# Interaction partners of HA-tagged mimivirus protein L330 in infected Acanthamoeba castellanii

This experiment looks for proteins that bind L330, an uncharacterized mimivirus protein. The HA tag was inserted into the L330 gene in the viral genome itself, so the protein is expressed at its natural level during infection. Acanthamoeba castellanii cells were infected, cross-linked with formaldehyde at 6 hours post-infection and immunoprecipitated with anti-HA beads. Pull-downs from wild-type virus infections give the nonspecific background.

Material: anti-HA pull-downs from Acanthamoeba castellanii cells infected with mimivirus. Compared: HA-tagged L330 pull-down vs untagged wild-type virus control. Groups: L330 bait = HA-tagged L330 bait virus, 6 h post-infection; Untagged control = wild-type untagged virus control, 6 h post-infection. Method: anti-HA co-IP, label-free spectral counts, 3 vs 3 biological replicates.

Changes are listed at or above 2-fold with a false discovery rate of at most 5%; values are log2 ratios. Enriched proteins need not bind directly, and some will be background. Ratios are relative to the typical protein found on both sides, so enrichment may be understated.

Of 1179 proteins compared, 3 were enriched.

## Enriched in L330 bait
L330 (hypothetical protein): +5.1.

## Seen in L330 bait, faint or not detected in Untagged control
BAESF_00169.mRNA.1 (hypothetical protein): 3/3 replicates; BAESF_10413.mRNA.1 (hypothetical protein): 3/3 replicates.

Besides the bait, the two co-purifying proteins that pass the test are uncharacterized amoebal proteins rather than viral ones. Their functions are unknown from annotation alone.